Gpm6b (Neuronal membrane glycoprotein M6-b), Rattus norvegicus

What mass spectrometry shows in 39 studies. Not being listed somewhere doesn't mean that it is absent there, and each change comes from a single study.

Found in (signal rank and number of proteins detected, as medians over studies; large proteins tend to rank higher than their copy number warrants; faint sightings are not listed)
• cerebral cortex | no. 280 of 3900 (1 study)
• neocortex | no. 420 of 3300 (1 study)
• spinal cord | no. 610 of 5500 (4 studies, 280 to 1500)
• lateral septum | no. 680 of 3800 (1 study)
• hippocampus | no. 800 of 4400 (9 studies, middle half 520 to 1300)
• spinal dorsal horn | no. 490 of 1700 (1 study)
• brain | no. 690 of 3100 (6 studies, 93 to 2200)
• cerebellum molecular layer | no. 940 of 5100 (1 study)
• frontal cortex | no. 1300 of 5800 (2 studies, 1200 to 1500)
• cerebellar white matter | no. 1400 of 4900 (1 study)
• medial amygdala | no. 1400 of 4500 (1 study)
• cortical neurons | no. 1200 of 3300 (2 studies, 1000 to 1300)
• medial prefrontal cortex | no. 1700 of 4500 (1 study)
• oligodendrocyte precursor cells | no. 1500 of 3400 (1 study)
• neurointermediate lobe of pituitary | no. 2500 of 7400 (2 studies, 1800 to 3300)
• trigeminal ganglion | no. 2200 of 4800 (1 study)
• bone marrow mesenchymal stromal cells | no. 3000 of 7300 (1 study)
• INS-1E cells | no. 5900 of 10000 (1 study)

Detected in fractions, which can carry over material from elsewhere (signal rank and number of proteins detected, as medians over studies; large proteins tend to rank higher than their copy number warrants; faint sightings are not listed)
• cortical neurons, cell surface | no. 32 of 830 (1 study)
• brain, synaptic vesicles | no. 220 of 3200 (1 study)
• frontal cortex, synaptosomes | no. 1100 of 6700 (1 study)

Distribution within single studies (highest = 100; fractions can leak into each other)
• brain 100
• microvascular fragment spheroids 100, angiotumoroids 11, tumor cell spheroids 10

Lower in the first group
• angiotumoroid (tumor cells plus microvascular fragments) vs microvascular fragment spheroid [angiotumoroids of primary rat breast tumor cells co-cultured with adipose-derived microvascular fragments in low-attachment culture vs spheroids of rat adipose-derived microvascular fragments grown in low-attachment culture]: 8.9-fold (n=4)
• 3D spheroid culture vs 2D monolayer culture [primary cells from DMBA-induced mammary tumours of female Wistar rats, expanded in culture]: quantified only in 2D monolayer (n=5)

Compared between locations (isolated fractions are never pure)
• synaptic vesicle fraction vs synaptosome fraction [Rattus norvegicus brain]: 1.7-fold lower (n=3)
• brain vs liver [Rattus norvegicus]: quantified only in brain (n=3)
• liver vs brain [Rattus norvegicus]: quantified only in brain (n=8, technical repeats)